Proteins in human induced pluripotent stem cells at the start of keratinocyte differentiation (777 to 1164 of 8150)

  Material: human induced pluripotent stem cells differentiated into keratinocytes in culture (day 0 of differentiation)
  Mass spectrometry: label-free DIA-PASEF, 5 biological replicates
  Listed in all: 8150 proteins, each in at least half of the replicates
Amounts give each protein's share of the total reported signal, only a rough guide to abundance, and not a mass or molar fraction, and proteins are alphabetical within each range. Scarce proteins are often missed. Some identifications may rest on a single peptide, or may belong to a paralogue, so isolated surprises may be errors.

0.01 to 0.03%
3-ketoacyl-CoA thiolase, mitochondrial (ACAA2); Acetyl-CoA carboxylase 1 (ACACA); Acetyl-CoA acetyltransferase, mitochondrial (ACAT1); Actin-like protein 6A (ACTL6A); Alpha-centractin (ACTR1A); Alpha-adducin (ADD1); Adenylosuccinate lyase (ADSL); Mitochondrial inner membrane m-AAA protease component AFG3L2 (AFG3L2); S-adenosylhomocysteine hydrolase-like protein 1 (AHCYL1); Apoptosis-inducing factor 1, mitochondrial (AIFM1); Adenylate kinase 2, mitochondrial (AK2); Adenylate kinase 4, mitochondrial (AK4); Aldo-keto reductase family 1 member A1 (AKR1A1); Aflatoxin B1 aldehyde reductase member 2 (AKR7A2); Aldehyde dehydrogenase X, mitochondrial (ALDH1B1); Aldehyde dehydrogenase, mitochondrial (ALDH2); Aldehyde dehydrogenase family 3 member A2 (ALDH3A2); Methylmalonate-semialdehyde/malonate-semialdehyde dehydrogenase [acylating], mitochondrial (ALDH6A1); Annexin A3 (ANXA3); Annexin A7 (ANXA7); AP-1 complex subunit gamma-1 (AP1G1); AP-1 complex subunit mu-2 (AP1M2); AP-2 complex subunit mu (AP2M1); Acylamino-acid-releasing enzyme (APEH); ADP-ribosylation factor 4 (ARF4); AT-rich interactive domain-containing protein 3B (ARID3B); ADP-ribosylation factor-like protein 2 (ARL2); Actin-related protein 2/3 complex subunit 5-like protein (ARPC5L); Probable bifunctional dTTP/UTP pyrophosphatase/methyltransferase protein (ASMTL); ATP synthase F(1) complex subunit epsilon, mitochondrial (ATP5F1E).
ATPase inhibitor, mitochondrial (ATP5IF1); ATP synthase F(0) complex subunit k, mitochondrial (ATP5MK); V-type proton ATPase subunit B, brain isoform (ATP6V1B2); V-type proton ATPase subunit E 1 (ATP6V1E1); V-type proton ATPase subunit G 1 (ATP6V1G1); Large proline-rich protein BAG6 (BAG6); Apoptosis regulator BAX (BAX); B-cell receptor-associated protein 31 (BCAP31); Flavin reductase (NADPH) (BLVRB); Transcription factor BTF3 homolog 4 (BTF3L4); eIF5-mimic protein 2 (BZW1); Ester hydrolase C11orf54 (C11orf54); Uncharacterized protein C11orf98 (C11orf98); Calumenin (CALU); F-actin-capping protein subunit alpha-2 (CAPZA2); Histone-arginine methyltransferase CARM1 (CARM1); Cysteine--tRNA ligase, cytoplasmic (CARS1); Caspase-3 (CASP3); Chromobox protein homolog 5 (CBX5); Cell cycle and apoptosis regulator protein 2 (CCAR2); Coiled-coil domain-containing protein 124 (CCDC124); T-complex protein 1 subunit zeta-2 (CCT6B); CD2-associated protein (CD2AP); CUGBP Elav-like family member 1 (CELF1); Centromere protein V (CENPV); MICOS complex subunit MIC19 (CHCHD3); Protein cholesin (CHLSN); CDGSH iron-sulfur domain-containing protein 2 (CISD2); Cytoskeleton-associated protein 4 (CKAP4); Cytoskeleton-associated protein 5 (CKAP5).
Cyclin-dependent kinases regulatory subunit 1 (CKS1B); Protein cornichon homolog 4 (CNIH4); CCR4-NOT transcription complex subunit 1 (CNOT1); Protein canopy homolog 2 (CNPY2); Coatomer subunit beta (COPB1); Coatomer subunit gamma-2 (COPG2); Coronin-1C (CORO1C); Coactosin-like protein (COTL1); Copine-3 (CPNE3); Cleavage and polyadenylation specificity factor subunit 3 (CPSF3); Cleavage and polyadenylation specificity factor subunit 6 (CPSF6); Cleavage and polyadenylation specificity factor subunit 7 (CPSF7); Quinone oxidoreductase (CRYZ); Cold shock domain-containing protein E1 (CSDE1); CUB and sushi domain-containing protein 2 (CSMD2); Cysteine and glycine-rich protein 2 (CSRP2); C-terminal-binding protein 2 (CTBP2); Src substrate cortactin (CTTN); NADH-cytochrome b5 reductase 3 (CYB5R3); D-dopachrome decarboxylase (DDT); ATP-dependent RNA helicase DDX18 (DDX18); ATP-dependent RNA helicase DDX19A (DDX19A); Probable ATP-dependent RNA helicase DDX27 (DDX27); ATP-dependent RNA helicase DDX42 (DDX42); Probable ATP-dependent RNA helicase DDX46 (DDX46); Probable ATP-dependent RNA helicase DDX47 (DDX47); Delta(24)-sterol reductase (DHCR24); 7-dehydrocholesterol reductase (DHCR7); Dihydrofolate reductase (DHFR); ATP-dependent DNA/RNA helicase DHX36 (DHX36).
Dihydrolipoyllysine-residue acetyltransferase component of pyruvate dehydrogenase complex, mitochondrial (DLAT); Dihydrolipoyllysine-residue succinyltransferase component of 2-oxoglutarate dehydrogenase complex, mitochondrial (DLST); DnaJ homolog subfamily B member 1 (DNAJB1); DnaJ homolog subfamily B member 4 (DNAJB4); DnaJ homolog subfamily C member 11 (DNAJC11); DnaJ homolog subfamily C member 7 (DNAJC7); Dynamin-2 (DNM2); Dynamin-3 (DNM3); Dipeptidyl peptidase 3 (DPP3); Desmoglein-2 (DSG2); Cytoplasmic dynein 1 intermediate chain 2 (DYNC1I2); Delta(3,5)-Delta(2,4)-dienoyl-CoA isomerase, mitochondrial (ECH1); Enoyl-CoA delta isomerase 1, mitochondrial (ECI1); Proteasome adapter and scaffold protein ECM29 (ECPAS); Elongation factor 1-alpha 2 (EEF1A2); Eukaryotic translation initiation factor 2A (EIF2A); Eukaryotic translation initiation factor 2 subunit 1 (EIF2S1); Eukaryotic translation initiation factor 3 subunit H (EIF3H); Eukaryotic initiation factor 4A-II (EIF4A2); Eukaryotic translation initiation factor 4B (EIF4B); Eukaryotic translation initiation factor 5B (EIF5B); ELAV-like protein 2 (ELAVL2); Echinoderm microtubule-associated protein-like 4 (EML4); Band 4.1-like protein 2 (EPB41L2); Epithelial cell adhesion molecule (EPCAM); Endoplasmic reticulum resident protein 44 (ERP44); Epithelial splicing regulatory protein 1 (ESRP1); Electron transfer flavoprotein subunit alpha, mitochondrial (ETFA); Exosome complex component MTR3 (EXOSC6); Exosome complex component RRP42 (EXOSC7).
Junctional adhesion molecule A (F11R); Phenylalanine--tRNA ligase alpha subunit (FARSA); Fermitin family homolog 2 (FERMT2); Peptidyl-prolyl cis-trans isomerase FKBP10 (FKBP10); Peptidyl-prolyl cis-trans isomerase FKBP2 (FKBP2); Ferritin heavy chain (FTH1); Ras GTPase-activating protein-binding protein 2 (G3BP2); H/ACA ribonucleoprotein complex subunit 1 (GAR1); Glutamine amidotransferase-like class 1 domain-containing protein 3, mitochondrial (GATD3); Golgi apparatus protein 1 (GLG1); Glyoxalase domain-containing protein 4 (GLOD4); Glutaredoxin-3 (GLRX3); GMP reductase 2 (GMPR2); Guanine nucleotide-binding protein-like 3 (GNL3); Glypican-4 (GPC4); COP9 signalosome complex subunit 1 (GPS1); Phospholipid hydroperoxide glutathione peroxidase GPX4 (GPX4); Eukaryotic peptide chain release factor GTP-binding subunit ERF3A (GSPT1); Histone H1.0 (H1-0); Histone H2A.Z (H2AZ1/H2AZ2); Very-long-chain (3R)-3-hydroxyacyl-CoA dehydratase 3 (HACD3); Histone acetyltransferase type B catalytic subunit (HAT1); Host cell factor 1 (HCFC1); Hepatoma-derived growth factor-related protein 2 (HDGFL2); Vigilin (HDLBP); HEAT repeat-containing protein 1 (HEATR1); Lymphoid-specific helicase (HELLS); Beta-hexosaminidase subunit alpha (HEXA); Huntingtin-interacting protein 1 (HIP1); Hexokinase-1 (HK1).
HLA class I histocompatibility antigen, C alpha chain (HLA-C); Heterogeneous nuclear ribonucleoprotein L-like (HNRNPLL); Putative heat shock protein HSP 90-beta-3 (HSP90AB3P); Hsp70-binding protein 1 (HSPBP1); Isocitrate dehydrogenase [NADP], mitochondrial (IDH2); Interferon-induced transmembrane protein 3 (IFITM3); Cation-independent mannose-6-phosphate receptor (IGF2R); Importin-9 (IPO9); Integrin beta-1 (ITGB1); Protein IWS1 homolog (IWS1); Junction plakoglobin (JUP); Lysine-specific histone demethylase 1A (KDM1A); Kinesin-like protein KIF2C (KIF2C); Importin subunit alpha-7 (KPNA6); Keratin, type I cytoskeletal 14 (KRT14); Keratin, type I cytoskeletal 16 (KRT16); Keratin, type II cytoskeletal 5 (KRT5); Dolichyl-diphosphooligosaccharide--protein glycosyltransferase subunit KCP2 (KRTCAP2); Lysosome-associated membrane glycoprotein 1 (LAMP1); Lysosome-associated membrane glycoprotein 2 (LAMP2); La-related protein 1 (LARP1); LIM domain and actin-binding protein 1 (LIMA1); Protein ERGIC-53 (LMAN1); Vesicular integral-membrane protein VIP36 (LMAN2); Prelamin-A/C (LMNA); Lon protease homolog, mitochondrial (LONP1); Lysophosphatidylcholine acyltransferase 1 (LPCAT1); Leucine-rich repeat-containing protein 47 (LRRC47); U6 snRNA-associated Sm-like protein LSm6 (LSM6); Acyl-protein thioesterase 1 (LYPLA1).
Microtubule-actin cross-linking factor 1, isoforms 1/2/3/4/5 (MACF1); Macoilin (MACO1); Melanoma-associated antigen D2 (MAGED2); Microtubule-associated protein RP/EB family member 1 (MAPRE1); Myristoylated alanine-rich C-kinase substrate (MARCKS); MARCKS-related protein (MARCKSL1); Methionine adenosyltransferase 2 subunit beta (MAT2B); Myc-associated zinc finger protein (MAZ); NAD-dependent malic enzyme, mitochondrial (ME2); Lactadherin (MFGE8); Malectin (MLEC); Large ribosomal subunit protein uL11m (MRPL11); Large ribosomal subunit protein mL40 (MRPL40); Small ribosomal subunit protein mS34 (MRPS34); Metastasis-associated protein MTA1 (MTA1); S-methyl-5'-thioadenosine phosphorylase (MTAP); Monofunctional C1-tetrahydrofolate synthase, mitochondrial (MTHFD1L); Bifunctional methylenetetrahydrofolate dehydrogenase/cyclohydrolase, mitochondrial (MTHFD2); Exosome RNA helicase MTR4 (MTREX); Myeloid-associated differentiation marker (MYADM); Myb-binding protein 1A (MYBBP1A); N-alpha-acetyltransferase 15, NatA auxiliary subunit (NAA15); NEDD8-activating enzyme E1 regulatory subunit (NAE1); RNA cytidine acetyltransferase (NAT10); Condensin complex subunit 1 (NCAPD2); Cytochrome c oxidase subunit NDUFA4 (NDUFA4); NADH dehydrogenase [ubiquinone] 1 beta subcomplex subunit 10 (NDUFB10); NADH-ubiquinone oxidoreductase 75 kDa subunit, mitochondrial (NDUFS1); NADH dehydrogenase [ubiquinone] iron-sulfur protein 3, mitochondrial (NDUFS3); NADH dehydrogenase [ubiquinone] flavoprotein 2, mitochondrial (NDUFV2).
NIF3-like protein 1 (NIF3L1); Neurolysin, mitochondrial (NLN); Nucleoside diphosphate kinase, mitochondrial (NME4); Nucleolar and coiled-body phosphoprotein 1 (NOLC1); 28S rRNA (cytosine(4447)-C(5))-methyltransferase (NOP2); NPC intracellular cholesterol transporter 2 (NPC2); Nucleoplasmin-3 (NPM3); Sterol-4-alpha-carboxylate 3-dehydrogenase, decarboxylating (NSDHL); NSFL1 cofactor p47 (NSFL1C); RNA cytosine C(5)-methyltransferase NSUN2 (NSUN2); 5'-nucleotidase domain-containing protein 2 (NT5DC2); Nuclear mitotic apparatus protein 1 (NUMA1); Nuclear pore complex protein Nup107 (NUP107); Nuclear pore complex protein Nup133 (NUP133); Nuclear pore complex protein Nup155 (NUP155); Nucleoporin NUP188 (NUP188); Nuclear pore complex protein Nup205 (NUP205); Nucleoredoxin (NXN); Protein O-GlcNAcase (OGA); Ubiquitin thioesterase OTUB1 (OTUB1); Protein kinase C and casein kinase substrate in neurons protein 2 (PACSIN2); RNA polymerase II-associated factor 1 homolog (PAF1); Bifunctional 3'-phosphoadenosine 5'-phosphosulfate synthase 1 (PAPSS1); PRKC apoptosis WT1 regulator protein (PAWR); 28 kDa heat- and acid-stable phosphoprotein (PDAP1); Protein RRP5 homolog (PDCD11); Programmed cell death 6-interacting protein (PDCD6IP); Xaa-Pro dipeptidase (PEPD); Pescadillo homolog (PES1); Prefoldin subunit 2 (PFDN2).
PHD finger protein 6 (PHF6); Perilipin-3 (PLIN3); Mitochondrial-processing peptidase subunit alpha (PMPCA); Polymerase delta-interacting protein 3 (POLDIP3); DNA-directed RNA polymerases I, II, and III subunit RPABC1 (POLR2E); POTE ankyrin domain family member I (POTEI); Inorganic pyrophosphatase (PPA1); Protein phosphatase 1 regulatory subunit 12A (PPP1R12A); Serine/threonine-protein phosphatase 2A catalytic subunit alpha isoform (PPP2CA); Serine/threonine-protein phosphatase 2A 55 kDa regulatory subunit B alpha isoform (PPP2R2A); Serine/threonine-protein phosphatase 6 catalytic subunit (PPP6C); Lysosomal Pro-X carboxypeptidase (PRCP); Peroxiredoxin-4 (PRDX4); Protein arginine N-methyltransferase 5 (PRMT5); U4/U6 small nuclear ribonucleoprotein Prp4 (PRPF4); Pre-mRNA-processing factor 40 homolog A (PRPF40A); Ribose-phosphate pyrophosphokinase 1 (PRPS1); Phosphoribosyl pyrophosphate synthase-associated protein 2 (PRPSAP2); 26S proteasome regulatory subunit 10B (PSMC6); 26S proteasome non-ATPase regulatory subunit 12 (PSMD12); 26S proteasome non-ATPase regulatory subunit 13 (PSMD13); 26S proteasome non-ATPase regulatory subunit 4 (PSMD4); 26S proteasome non-ATPase regulatory subunit 8 (PSMD8); 26S proteasome non-ATPase regulatory subunit 9 (PSMD9); Proteasome activator complex subunit 1 (PSME1); Proteasome activator complex subunit 3 (PSME3); Serine/threonine-protein phosphatase 2A activator (PTPA); Pituitary tumor-transforming gene 1 protein-interacting protein (PTTG1IP); Periodic tryptophan protein 2 homolog (PWP2); Glycogen phosphorylase, brain form (PYGB).
Partner of Y14 and mago (PYM1); Glutamine--tRNA ligase (QARS1); KH domain-containing RNA-binding protein QKI (QKI); Nicotinate-nucleotide pyrophosphorylase [carboxylating] (QPRT); Ras-related protein Rab-2A (RAB2A); Ras-related protein Rab-5A (RAB5A); UV excision repair protein RAD23 homolog B (RAD23B); mRNA export factor RAE1 (RAE1); RNA-binding protein Raly (RALY); RNA-binding Raly-like protein (RALYL); E3 SUMO-protein ligase RanBP2 (RANBP2); Ran-binding protein 6 (RANBP6); Ran GTPase-activating protein 1 (RANGAP1); RNA-binding protein 12 (RBM12); RNA-binding protein 25 (RBM25); RNA-binding protein 39 (RBM39); Retinol dehydrogenase 11 (RDH11); Replication factor C subunit 3 (RFC3); Replication factor C subunit 4 (RFC4); mRNA cap guanine-N(7) methyltransferase (RNMT); Ribosome production factor 2 homolog (RPF2); Large ribosomal subunit protein eL37 (RPL37); Large ribosomal subunit protein eL38 (RPL38); Ribosomal protein eS27-like (RPS27L); Small ribosomal subunit protein eS4, Y isoform 1 (RPS4Y1); Ribosome-binding protein 1 (RRBP1); Ribonucleoside-diphosphate reductase subunit M2 (RRM2); Ribosome biogenesis regulatory protein homolog (RRS1); RNA-splicing ligase RtcB homolog (RTCB); Sal-like protein 2 (SALL2).
Histone deacetylase complex subunit SAP18 (SAP18); Spliceosome associated factor 3, U4/U6 recycling protein (SART3); Sec1 family domain-containing protein 1 (SCFD1); Succinate dehydrogenase [ubiquinone] flavoprotein subunit, mitochondrial (SDHA); Protein transport protein Sec23A (SEC23A); Nucleoporin SEH1 (SEH1L); Septin-11 (SEPTIN11); Splicing factor 1 (SF1); Splicing factor 3A subunit 3 (SF3A3); Sideroflexin-1 (SFXN1); Tricarboxylate transport protein, mitochondrial (SLC25A1); Mitochondrial 2-oxoglutarate/malate carrier protein (SLC25A11); Solute carrier family 2, facilitated glucose transporter member 1 (SLC2A1); Structural maintenance of chromosomes protein 3 (SMC3); Spermine synthase (SMS); Small nuclear ribonucleoprotein Sm D1 (SNRPD1); Small nuclear ribonucleoprotein F (SNRPF); Sorting nexin-2 (SNX2); Serine/arginine-rich splicing factor 10 (SRSF10); Serine/arginine-rich splicing factor 11 (SRSF11); Serine/arginine-rich splicing factor 6 (SRSF6); Translocon-associated protein subunit gamma (SSR3); Signal transducer and activator of transcription 1-alpha/beta (STAT1); Dolichyl-diphosphooligosaccharide--protein glycosyltransferase subunit STT3A (STT3A); Succinate--CoA ligase [ADP/GDP-forming] subunit alpha, mitochondrial (SUCLG1); Protein SGT1 homolog (SUGT1); Transcription elongation factor SPT6 (SUPT6H); Surfeit locus protein 4 (SURF4); TAF6-like RNA polymerase II p300/CBP-associated factor-associated factor 65 kDa subunit 6L (TAF6L); Tubulin-folding cofactor B (TBCB).
Tubulin-specific chaperone D (TBCD); Transducin beta-like protein 3 (TBL3); Treacle protein (TCOF1); Very-long-chain enoyl-CoA reductase (TECR); Transcription factor A, mitochondrial (TFAM); THO complex subunit 6 (THOC6); Cytotoxic granule associated RNA binding protein TIA1 (TIA1); Mitochondrial import inner membrane translocase subunit TIM44 (TIMM44); Tight junction protein 1 (TJP1); Transmembrane 9 superfamily member 3 (TM9SF3); Translation machinery-associated protein 7 (TMA7); Calcium load-activated calcium channel (TMCO1); Transmembrane emp24 domain-containing protein 4 (TMED4); Transmembrane emp24 domain-containing protein 7 (TMED7); Mitochondrial import receptor subunit TOM40 homolog (TOMM40); Tumor protein D54 (TPD52L2); Tripeptidyl-peptidase 2 (TPP2); Transformer-2 protein homolog beta (TRA2B); E3 ubiquitin-protein ligase TRIM71 (TRIM71); Thyroid receptor-interacting protein 6 (TRIP6); Multifunctional methyltransferase subunit TRM112-like protein (TRMT112); Tubulin--tyrosine ligase-like protein 12 (TTLL12); Tubulin beta-2A chain (TUBB2A); Tubulin beta-3 chain (TUBB3); Tubulin beta-8 chain (TUBB8); U2 snRNP-associated SURP motif-containing protein (U2SURP); SUMO-activating enzyme subunit 2 (UBA2); Ubiquitin-associated protein 2-like (UBAP2L); NEDD8-conjugating enzyme Ubc12 (UBE2M); Ubiquitin domain-containing protein UBFD1 (UBFD1).
Ubiquilin-1 (UBQLN1); Nucleolar transcription factor 1 (UBTF); Ubiquitin recognition factor in ER-associated degradation protein 1 (UFD1); Ubiquitin-fold modifier 1 (UFM1); UDP-glucose 6-dehydrogenase (UGDH); UDP-glucose:glycoprotein glucosyltransferase 1 (UGGT1); Uridine 5'-monophosphate synthase (UMPS); Regulator of nonsense transcripts 1 (UPF1); General vesicular transport factor p115 (USO1); Ubiquitin carboxyl-terminal hydrolase 10 (USP10); Ubiquitin carboxyl-terminal hydrolase 5 (USP5); Ubiquitin carboxyl-terminal hydrolase 7 (USP7); Ubiquitin carboxyl-terminal hydrolase 9X (USP9X); Vesicle-associated membrane protein-associated protein A (VAPA); Vacuolar protein sorting-associated protein 26A (VPS26A); Vacuolar protein sorting-associated protein 29 (VPS29); Vacuolar protein sorting-associated protein 35 (VPS35); Vacuolar protein sorting-associated protein 4B (VPS4B); Vertnin (VRTN); WD repeat and HMG-box DNA-binding protein 1 (WDHD1); Ribosome biogenesis protein WDR12 (WDR12); WD repeat-containing protein 18 (WDR18); WD repeat-containing protein 36 (WDR36); WD repeat-containing protein 75 (WDR75); Xaa-Pro aminopeptidase 1 (XPNPEP1); Exportin-5 (XPO5); Threonylcarbamoyl-AMP synthase (YRDC); BUB3-interacting and GLEBS motif-containing protein ZNF207 (ZNF207).